== Phospholipid species in human MDA-MB-231 breast cancer cells after 1 µM iron(III)-salophene complex 1 ==

MDA-MB-231 triple-negative breast cancer cells were treated for 2 h with 1 µM of an iron(III)-salophene complex (chlorido[N,N'-disalicylidene-1,2-phenylenediamine]iron(III), complex 1) or with DMSO vehicle, and their PC and PE species were measured by targeted UPLC-MS/MS. These iron complexes are anticancer compounds that catalyse one-electron redox reactions and drive peroxidation of polyunsaturated membrane phospholipids, leading mainly to ferroptosis.

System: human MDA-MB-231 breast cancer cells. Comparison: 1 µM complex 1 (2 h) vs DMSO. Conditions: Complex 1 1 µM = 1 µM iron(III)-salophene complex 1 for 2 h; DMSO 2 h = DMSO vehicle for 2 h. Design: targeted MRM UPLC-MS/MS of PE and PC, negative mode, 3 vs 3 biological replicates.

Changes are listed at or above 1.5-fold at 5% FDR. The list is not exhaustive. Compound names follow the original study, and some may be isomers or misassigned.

Of 77 compounds compared, none was higher and 2 lower in “Complex 1 1 µM” than in “DMSO 2 h”.

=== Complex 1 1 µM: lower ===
name,factor,replicates agreeing
PC 16:0_22:6,1.6-fold,3/3
PC 18:1_20:5,1.5-fold,3/3

At this lowest dose two PC species fall, both carrying highly unsaturated chains (22:6 and 20:5), the kind of fatty acids most susceptible to peroxidation.